# AGPAT5 – 1-acyl-sn-glycerol-3-phosphate acyltransferase epsilon in Homo sapiens [Q9NUQ2] (entries 1 to 282 of 564)

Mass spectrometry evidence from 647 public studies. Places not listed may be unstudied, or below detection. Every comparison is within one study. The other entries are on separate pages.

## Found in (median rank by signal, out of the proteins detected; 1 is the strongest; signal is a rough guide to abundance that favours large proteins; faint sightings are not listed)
- 451Lu cells — no. 130 of 4000 (1 study)
- chronic lymphocytic leukemia cells — no. 520 of 3800 (3 studies, 350 to 1100)
- prostate tumor orthograft (Homo sapiens with Mus musculus) — no. 470 of 3000 (1 study)
- differentiated neural progenitor cells — no. 680 of 5900 (1 study)
- H460 cells — no. 940 of 6500 (1 study)
- RH36 cells — no. 980 of 4300 (1 study)
- OV231 cells — no. 1400 of 7200 (1 study)
- CA1 region of hippocampus — no. 1200 of 5300 (1 study)
- MEG-01 cells — no. 1500 of 7300 (2 studies, 1200 to 1700)
- skeletal muscle fibers — no. 1100 of 3200 (1 study)
- HSMM-C3 cells — no. 1200 of 4100 (1 study)
- HCT-15 cells — no. 1400 of 5400 (1 study)
- placental villi — no. 1100 of 3200 (1 study)
- placental villi (Homo sapiens with Zika virus) — no. 1100 of 3200 (1 study)
- NUGC-4 cells — no. 930 of 2300 (1 study)
- Calu-3 cells — no. 1700 of 7400 (2 studies, 1700 to 1800)
- perirhinal cortex — no. 1400 of 4900 (1 study)
- differentiated neurons — no. 1100 of 3200 (1 study)
- ME-1 cells — no. 1500 of 5800 (1 study)
- entorhinal cortex — no. 1400 of 4800 (1 study)
- KMS-34 cells — no. 1400 of 4700 (1 study)
- DU145 cells — no. 1600 of 6000 (1 study)
- olfactory bulb — no. 1200 of 3300 (1 study)
- PSN1 cells — no. 2100 of 8900 (1 study)
- HEL cells — no. 1600 of 5500 (1 study)
- GP2d cells — no. 1800 of 6200 (1 study)
- placenta barrier model — no. 1900 of 7000 (1 study)
- brainstem — no. 1500 of 4000 (1 study)
- proximal tubular epithelial cells — no. 1800 of 6400 (1 study)
- glioblastoma primary cells — no. 1300 of 3200 (1 study)
- CD4+ T cells — no. 2100 of 7700 (2 studies, 1200 to 3000)
- RD cells — no. 2100 of 7700 (2 studies, 940 to 3300)
- MOLM-13 cells — no. 1700 of 4800 (4 studies, 1200 to 2100)
- lymphoblastoid cells — no. 1400 of 3600 (2 studies, 1200 to 1700)
- temporal cortex — no. 1700 of 4800 (2 studies, 1600 to 1700)
- NCI-H23 cells — no. 1800 of 5400 (2 studies, 1400 to 2200)
- AML blasts — no. 1800 of 5800 (2 studies, 1800 to 1900)
- diffuse intrinsic pontine glioma cells — no. 1200 of 2600 (1 study)
- TEX cells — no. 2000 of 6800 (1 study)
- colorectal adenoma — no. 1800 of 5200 (2 studies, 1600 to 2000)
- skin tumor — no. 2000 of 6500 (1 study)
- colon goblet cells — no. 2100 of 6800 (1 study)
- peripheral blood AML blasts — no. 1900 of 5500 (1 study)
- retinal pigment epithelium — no. 2100 of 7100 (1 study)
- LGG275 astrocytoma cells — no. 1900 of 5300 (1 study)
- colon organoids — no. 2200 of 7500 (1 study)
- patient-derived glioblastoma cells — no. 1700 of 4100 (1 study)
- Calu-3 cells (Homo sapiens with Severe acute respiratory syndrome coronavirus 2) — no. 2300 of 7400 (4 studies, 1800 to 3500)
- brain — no. 1800 of 4900 (4 studies, 1500 to 2600)
- KM12 cells — no. 2000 of 5500 (2 studies, 1500 to 2400)
- neuroepithelial stem cells — no. 1500 of 3200 (1 study)
- OPM-2 cells — no. 2400 of 8100 (1 study)
- KM12SM cells — no. 2200 of 6700 (1 study)
- liver sinusoidal endothelial cells — no. 2200 of 6800 (1 study)
- cultured cancer cells — no. 2500 of 8300 (1 study)
- granulosa cells — no. 1900 of 5200 (2 studies, 1900 to 2000)
- Flp-In T-REx 293 cells — no. 2500 of 8300 (1 study)
- acute myeloid leukemia cells — no. 1800 of 4300 (1 study)
- primary hepatocytes — no. 2000 of 5400 (2 studies)
- EA.hy926 cells — no. 2400 of 7900 (2 studies, 1900 to 2900)
- OE19 cells — no. 1600 of 3200 (1 study)
- LS180 cells — no. 2900 of 11000 (1 study)
- peripheral blood leukemia cells — no. 2100 of 5600 (3 studies, 2000 to 2300)
- B-ALL cells — no. 1200 of 1800 (1 study)
- AML cells — no. 2100 of 5800 (4 studies, 1400 to 2800)
- leukemic stem/progenitor cells — no. 2400 of 7800 (1 study)
- MKN45 cells — no. 1400 of 2400 (1 study)
- MIA PaCa-2 cells — no. 2200 of 6100 (9 studies, middle half 1900 to 2400)
- iPSC-derived macrophages — no. 2200 of 6400 (2 studies, 2100 to 2400)
- substantia nigra — no. 2000 of 5200 (1 study)
- endothelial colony forming cells — no. 2600 of 8300 (1 study)
- LS174T cells — no. 2200 of 6000 (1 study)
- MV4-11 cells — no. 2300 of 6700 (5 studies, 1900 to 3400)
- Hs 578T cells — no. 2100 of 5800 (1 study)
- bile duct — no. 1900 of 4600 (1 study)
- BE(2)-C cells — no. 2400 of 7400 (1 study)
- UT-7 cells — no. 2200 of 5900 (1 study)
- colorectal tumor — no. 2500 of 8000 (2 studies, 2000 to 3100)
- glioma stem cells — no. 2400 of 7000 (3 studies, 800 to 4000)
- DLD-1 cells — no. 2300 of 6600 (5 studies, 1700 to 3800)
- SK-N-BE(2) cells — no. 2300 of 6600 (2 studies, 2200 to 2500)
- LS1034 cells — no. 2600 of 7900 (1 study)
- LNCaP cells — no. 2300 of 6300 (5 studies, 1700 to 3400)
- pancreatic cancer cells — no. 2200 of 5900 (2 studies, 2100 to 2400)
- kidney — no. 2100 of 5400 (2 studies, 1400 to 2900)
- SW1463 cells — no. 2700 of 8600 (1 study)
- MFM223 and MDA-MB-231 cells — no. 2400 of 6900 (1 study)
- sperm — no. 2000 of 4500 (6 studies, 29 to 2600)
- rectal cancer — no. 1900 of 4000 (1 study)
- HPAF-II cells — no. 2100 of 4900 (1 study)
- A549 cells (Homo sapiens with Human adenovirus C serotype 5) — no. 2200 of 5600 (1 study)
- NB1 cells — no. 2700 of 8300 (2 studies, 1700 to 3800)
- A549 cells (Homo sapiens with Influenza A virus) — no. 2500 of 7100 (4 studies, 2200 to 3600)
- germinal vesicle oocytes — no. 2300 of 6000 (1 study)
- prostate cancer organoids — no. 2600 of 7100 (1 study)
- blood outgrowth endothelial cells — no. 2800 of 8300 (1 study)
- N/TERT-1 keratinocytes — no. 2500 of 6900 (1 study)
- glioblastoma stem cells — no. 1500 of 2500 (1 study)
- peripheral blood leukocytes — no. 1900 of 4100 (1 study)
- HT-1080 cells — no. 2800 of 8200 (3 studies, 2600 to 3400)
- SCaBER cells — no. 2300 of 5400 (1 study)
- EOL-1 cells — no. 2400 of 5900 (1 study)
- A431 cells — no. 2700 of 7900 (3 studies, 2700 to 3600)
- pelvis bone marrow — no. 2300 of 5500 (1 study)
- glioblastoma cells — no. 2600 of 6800 (4 studies, 1400 to 3500)
- enteroids — no. 2500 of 6300 (1 study)
- U1 cells (Homo sapiens with Human immunodeficiency virus 1) — no. 2500 of 6400 (1 study)
- Ramos cells — no. 2500 of 6600 (3 studies, 2400 to 2900)
- iPSC-derived cardiac cells — no. 2600 of 6800 (1 study)
- SIG-M5 cells — no. 2400 of 5800 (1 study)
- HepG2 cells — no. 2600 of 7000 (16 studies, middle half 2100 to 3000)
- MCF10A cells — no. 2700 of 7200 (5 studies, 2000 to 3900)
- SK-N-BE(2) cells (Homo sapiens with Human alphaherpesvirus 3) — no. 2400 of 5600 (1 study)
- hepatocytes — no. 2000 of 4100 (5 studies, 1400 to 2400)
- OE33 cells — no. 2400 of 5500 (1 study)
- skin organoid epidermis — no. 2700 of 7100 (1 study)
- CD8+ T cell clones — no. 1700 of 2800 (1 study)
- HMy2.C1R cells — no. 2800 of 7700 (1 study)
- SD-1 cells — no. 2400 of 5700 (1 study)
- iPSC-derived astrocytes — no. 2700 of 6800 (4 studies, 1500 to 3600)
- Kasumi-1 cells — no. 2200 of 4500 (2 studies, 1700 to 2600)
- dentate gyrus — no. 2300 of 4900 (1 study)
- SK-MEL-28 cells — no. 3400 of 11000 (1 study)
- coronary artery endothelial cells — no. 2300 of 4800 (1 study)
- AMO-1 cells — no. 2400 of 5300 (1 study)
- prefrontal cortex — no. 3000 of 8500 (1 study)
- cardiac endothelial cells — no. 3000 of 8400 (1 study)
- NCI-H660 cells — no. 3200 of 9500 (1 study)
- high-grade glioma — no. 2200 of 4600 (1 study)
- RPMI-8226 cells — no. 2600 of 6200 (2 studies, 2400 to 2800)
- JJN-3 cells — no. 3000 of 8400 (1 study)
- white matter — no. 2400 of 5200 (2 studies, 2100 to 2700)
- brain endothelial cells — no. 3000 of 8500 (1 study)
- intestinal organoid monolayers (Homo sapiens with microbial community) — no. 2600 of 6300 (1 study)
- adrenal gland — no. 2800 of 6900 (2 studies, 2300 to 3200)
- OCI-AML3 cells — no. 2200 of 4300 (3 studies, 1300 to 2800)
- THP-1 cells — no. 2400 of 5100 (13 studies, middle half 1700 to 2900)
- breast tumor — no. 2300 of 4600 (1 study)
- colon — no. 2200 of 4400 (4 studies, 1600 to 2600)
- HL-60 cells — no. 2500 of 5500 (4 studies, 1400 to 3200)
- astrocytes (Homo sapiens with Human immunodeficiency virus 1 with Severe acute respiratory syndrome coronavirus 2) — no. 2500 of 5600 (1 study)
- ARPE-19 cells — no. 3100 of 8300 (1 study)
- Panc 10.05 cells — no. 2500 of 5500 (1 study)
- OV81.2 cells — no. 2900 of 7200 (1 study)
- hepatocyte spheroids — no. 2000 of 3400 (2 studies)
- UMRC-2 cells — no. 1700 of 2400 (1 study)
- C3A cells — no. 2000 of 3400 (1 study)
- vertebra bone marrow — no. 2500 of 5400 (1 study)
- iPSC-derived midbrain progenitor cells — no. 2800 of 6700 (1 study)
- liver — no. 2500 of 5200 (10 studies, middle half 2200 to 3400)
- kidney tubules — no. 2400 of 5000 (1 study)
- SUM159PT cells — no. 2600 of 6000 (4 studies, 2000 to 3400)
- mobilized peripheral blood CD34+ cells — no. 3100 of 8300 (1 study)
- LP-1 cells — no. 3100 of 8100 (1 study)
- MM.1S cells — no. 2600 of 5600 (8 studies, middle half 2100 to 3100)
- MUTZ-3 cells — no. 2200 of 4200 (1 study)
- induced pluripotent stem cells — no. 3000 of 7800 (12 studies, middle half 2900 to 3900)
- HUVEC — no. 3000 of 7500 (4 studies, 2800 to 4400)
- low-grade serous ovarian carcinoma cell lines — no. 2600 of 5500 (1 study)
- KM12C cells — no. 2800 of 6800 (1 study)
- PC-3 cells — no. 3000 of 7500 (5 studies, 1900 to 5300)
- pancreas — no. 2500 of 5400 (2 studies, 2200 to 2800)
- PEO1 cells — no. 2700 of 6300 (1 study)
- 22Rv1 cells — no. 2800 of 6300 (4 studies, 1600 to 3500)
- skin mast cells — no. 1900 of 2900 (1 study)
- HEL92.1.7 cells — no. 2700 of 5800 (1 study)
- hippocampus — no. 2400 of 4800 (3 studies, 1100 to 3000)
- 2-cell embryo — no. 2700 of 6100 (1 study)
- bronchial epithelial cells — no. 2100 of 3700 (1 study)
- U-937 cells — no. 2800 of 6100 (4 studies, 2600 to 3900)
- K562 cells — no. 2900 of 6900 (17 studies, middle half 2600 to 3300)
- PLB-985 cells — no. 2700 of 5900 (1 study)
- HaCaT cells — no. 3200 of 8400 (3 studies, 2900 to 3500)
- A673 cells — no. 2700 of 5900 (2 studies, 1700 to 3800)
- OCI-AML2 cells — no. 2600 of 5200 (2 studies, 2200 to 3000)
- Ishikawa cells — no. 2600 of 5400 (2 studies, 2500 to 2700)
- gastric cancer cell lines — no. 3100 of 7500 (1 study)
- Caco-2 cells (Homo sapiens with Severe acute respiratory syndrome coronavirus 2) — no. 3100 of 7400 (1 study)
- astrocytes — no. 2700 of 5600 (1 study)
- hTERT RPE-1 cells — no. 3200 of 7800 (2 studies, 2600 to 3800)
- astrocytes (Homo sapiens with Severe acute respiratory syndrome coronavirus 2) — no. 2700 of 5600 (1 study)
- kidney endothelial cells — no. 3300 of 8500 (1 study)
- kidney cortex — no. 2800 of 6200 (1 study)
- T2 cells — no. 2500 of 4700 (1 study)
- AsPC-1 cells — no. 2600 of 5300 (2 studies, 2600 to 2700)
- tumor — no. 2900 of 6200 (1 study)
- SW620 cells — no. 3000 of 6800 (3 studies, 2800 to 3100)
- T cells — no. 2400 of 4200 (2 studies, 2000 to 2800)
- blastocyst — no. 2800 of 5800 (1 study)
- prostate cancer cells — no. 3300 of 8400 (2 studies, 3200 to 3500)
- colon mucosa — no. 2600 of 4900 (1 study)
- liver endothelial cells — no. 3400 of 8400 (1 study)
- CD8+ T cells — no. 2000 of 2900 (1 study)
- NCI-H929 cells — no. 3400 of 8500 (1 study)
- HCT116 cells — no. 2900 of 6100 (22 studies, middle half 2700 to 3400)
- KM12L4a cells — no. 2800 of 5600 (1 study)
- SK-MEL-147 cells — no. 3300 of 8000 (1 study)
- adipose tissue mast cells — no. 2000 of 3000 (1 study)
- Huh7 cells (Homo sapiens with MERS coronavirus) — no. 3100 of 6900 (1 study)
- SET-2 cells — no. 2900 of 5900 (1 study)
- Capan-2 cells — no. 2600 of 4900 (1 study)
- T-ALL cells — no. 3200 of 7500 (1 study)
- OCI cells — no. 2000 of 2900 (1 study)
- myotubes — no. 2300 of 3700 (2 studies, 1400 to 3100)
- articular chondrocytes — no. 3200 of 7200 (1 study)
- RKO cells — no. 3100 of 7000 (5 studies, 2400 to 3600)
- aortic endothelial cells — no. 3500 of 8600 (1 study)
- intestinal epithelial cell monolayers — no. 2800 of 5500 (1 study)
- medulloblastoma — no. 3300 of 7700 (2 studies, 2700 to 3900)
- SK-BR-3 cells — no. 2100 of 3200 (1 study)
- limbal epithelial stem cells — no. 2400 of 4100 (1 study)
- pancreatic neuroendocrine neoplasm — no. 3200 of 7000 (1 study)
- internal thoracic artery endothelial cells — no. 2100 of 3000 (1 study)
- ML-2 cells — no. 2900 of 5800 (1 study)
- KBM-7 cells — no. 3300 of 7500 (1 study)
- MM6 cells — no. 2900 of 5900 (1 study)
- HBEC3-KT cells — no. 2600 of 4600 (1 study)
- craniopharyngioma — no. 2300 of 3600 (1 study)
- cerebral cortex — no. 2800 of 5600 (3 studies, 2800 to 4000)
- A2780 cells — no. 3300 of 7300 (3 studies, 3200 to 4900)
- A549-ACE2 cells (Homo sapiens with Severe acute respiratory syndrome coronavirus 2) — no. 2900 of 5700 (1 study)
- gingival fibroblasts (Homo sapiens with Human alphaherpesvirus 1) — no. 2800 of 5200 (1 study)
- CD34+ hematopoietic stem/progenitor cells — no. 3200 of 7000 (1 study)
- A549 cells — no. 3100 of 6500 (23 studies, middle half 2900 to 3500)
- RS4;11 cells — no. 2900 of 5800 (1 study)
- imBMEP-A cells — no. 2300 of 3500 (1 study)
- CD34+ bone marrow cells — no. 2500 of 4100 (1 study)
- keratinocytes — no. 2400 of 4000 (5 studies, 1900 to 2900)
- skin-derived mast cells — no. 2500 of 4100 (1 study)
- kidney tubulointerstitium — no. 3200 of 6800 (1 study)
- embryoid bodies — no. 3300 of 7200 (1 study)
- BT-549 cells — no. 3300 of 7000 (3 studies, 2300 to 4400)
- memory T cells — no. 2900 of 5500 (1 study)
- monocyte-derived macrophages — no. 3000 of 5700 (6 studies, 1000 to 3900)
- SNU-C5 cells (Homo sapiens with Escherichia coli) — no. 3700 of 9100 (1 study)
- intermediate monocytes — no. 2500 of 4100 (1 study)
- MDA-MB-468 cells — no. 3700 of 8800 (2 studies, 3100 to 4300)
- Huh7 cells — no. 3400 of 7400 (9 studies, middle half 1800 to 5100)
- lung endothelial cells — no. 3700 of 8500 (1 study)
- Huh7 cells (Homo sapiens with Severe acute respiratory syndrome coronavirus 2) — no. 3500 of 7600 (1 study)
- OVCAR-3 cells — no. 3700 of 8700 (2 studies, 3600 to 3800)
- embryonic stem cells — no. 3400 of 7200 (5 studies, 2800 to 5100)
- colorectal cancer organoids — no. 3200 of 6300 (2 studies, 2600 to 3700)
- exocrine pancreas — no. 3000 of 5800 (2 studies, 1600 to 4500)
- A549-ACE2 cells — no. 3000 of 5700 (1 study)
- nasal epithelium ALI culture (Homo sapiens with Severe acute respiratory syndrome coronavirus 2) — no. 2600 of 4300 (1 study)
- liver metastasis — no. 3400 of 7000 (1 study)
- transplanted colon organoids — no. 2800 of 4700 (1 study)
- A549-ACE2 cells (Homo sapiens with Severe acute respiratory syndrome-related coronavirus) — no. 3100 of 5700 (1 study)
- ChiPS4 cells — no. 2500 of 3900 (1 study)
- NALM-6 cells — no. 3700 of 8100 (1 study)
- CD4+CCR6+ T cells — no. 2900 of 5000 (1 study)
- iPSC-derived neurons — no. 3500 of 7500 (4 studies, 3300 to 4100)
- THP-1 cells (Homo sapiens with Semliki Forest virus) — no. 2800 of 4900 (1 study)
- nasal epithelium ALI culture — no. 2700 of 4300 (1 study)
- neural stem cells — no. 3700 of 8400 (2 studies, 2500 to 4900)
- dermal lymphatic endothelial cells — no. 2800 of 4600 (1 study)
- induced hepatocytes — no. 3100 of 5900 (1 study)
- A549 cells (Homo sapiens with Simian adenovirus Y25 with Severe acute respiratory syndrome coronavirus 2) — no. 3300 of 6400 (1 study)
- HT-29 cells — no. 3500 of 7500 (5 studies, 1500 to 5200)
- iPSC-derived astrocytes (Homo sapiens with JC polyomavirus) — no. 3600 of 7600 (1 study)
- induced neurons — no. 3600 of 7600 (3 studies, 2800 to 3800)
- HaCaT cells (Homo sapiens with Human alphaherpesvirus 1) — no. 3100 of 5800 (1 study)
- CD8+ CAR-T cells — no. 3300 of 6400 (1 study)
- skin — no. 3000 of 5400 (1 study)
- PL-21 cells — no. 3100 of 5700 (1 study)
- SNU-C5 cells — no. 3700 of 8000 (1 study)
- endothelial cells — no. 2700 of 4300 (1 study)
- LUHMES cells — no. 2800 of 4700 (2 studies, 2400 to 3300)
- HEK293 Flp-In cells — no. 3800 of 8400 (1 study)
- hippocampal graft (Homo sapiens with Mus musculus) — no. 3600 of 7600 (1 study)
- patient-derived tumoroids — no. 3400 of 6600 (1 study)
- MCF7 cells — no. 3600 of 7500 (12 studies, middle half 2900 to 4300)
- iPSC-derived microglia — no. 3400 of 6700 (2 studies, 2800 to 4000)
- BLM cells — no. 3700 of 7700 (1 study)
- SK-MEL-2 cells — no. 3400 of 6600 (1 study)
- iPSC-derived endothelial cells — no. 3400 of 6700 (1 study)
- MEL202 R625G-DEG cells — no. 3700 of 7900 (1 study)
- Merkel cell carcinoma xenograft tumor (Homo sapiens with Mus musculus) — no. 4400 of 11000 (1 study)
- Caco-2 cells — no. 3500 of 6800 (3 studies, 3100 to 4200)
- A549 cells (Homo sapiens with Influenza B virus) — no. 3100 of 5300 (1 study)
- neural progenitor cells — no. 3500 of 6700 (2 studies, 3300 to 3600)